## Aldo/keto reductase putative ferredoxin (CD630_05610), Clostridioides difficile [Q189A3]

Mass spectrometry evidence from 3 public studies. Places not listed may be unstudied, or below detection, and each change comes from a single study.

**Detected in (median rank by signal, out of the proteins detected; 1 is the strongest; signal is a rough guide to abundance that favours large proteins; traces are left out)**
- cultured cells (Clostridioides difficile with Agathobacter rectalis); no. 490 of 1700 (1 study)
- cultured cells; no. 530 of 1600 (3 studies, 350 to 540)

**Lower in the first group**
- Clostridioides difficile 630 grown anaerobically in mGAM medium; co-culture with Agathobacter rectalis vs mono-culture: 1.6-fold (n=4)